Title: rpsa – Small ribosomal subunit protein uS2, Danio rerio

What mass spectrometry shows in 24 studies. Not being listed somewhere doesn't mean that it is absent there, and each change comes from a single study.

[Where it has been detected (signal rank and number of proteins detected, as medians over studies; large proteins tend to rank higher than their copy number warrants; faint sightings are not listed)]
endothelial cells [rank 41 of 2000 (1 study)]
PAC2 cells [rank 82 of 6400 (1 study)]
retina [rank 46 of 1300 (1 study)]
liver [rank 88 of 3000 (2 studies, 28 to 150)]
larval trunk [rank 120 of 5700 (1 study)]
embryo [rank 160 of 2700 (4 studies, 37 to 660)]
testis [rank 100 of 1100 (1 study)]
atrium [rank 380 of 5300 (1 study)]
larva [rank 190 of 1300 (3 studies, 150 to 210)]
brain [rank 160 of 800 (1 study)]
ventricle [rank 440 of 5000 (1 study)]
eye [rank 350 of 1700 (2 studies, 310 to 380)]
gastrointestinal tract [rank 430 of 1700 (1 study)]
heart [rank 360 of 1200 (1 study)]
heart atrium [rank 330 of 830 (1 study)]
telencephalon [rank 310 of 700 (1 study)]
tectum and habenula [rank 430 of 720 (1 study)]
sperm [rank 1400 of 4700 (1 study)]

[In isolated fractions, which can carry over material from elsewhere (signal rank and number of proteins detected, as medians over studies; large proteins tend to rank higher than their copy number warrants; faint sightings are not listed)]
lens, cortex [rank 110 of 1600 (1 study)]
lens, nucleus [rank 180 of 1500 (1 study)]

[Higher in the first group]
bbs1 knockout vs wild type — whole eyes of adult zebrafish — 1.7x (n=4)

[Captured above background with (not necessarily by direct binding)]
half-decellularized vs native whole ventricles — ventricles of adult zebrafish hearts — 1.7x (n=3)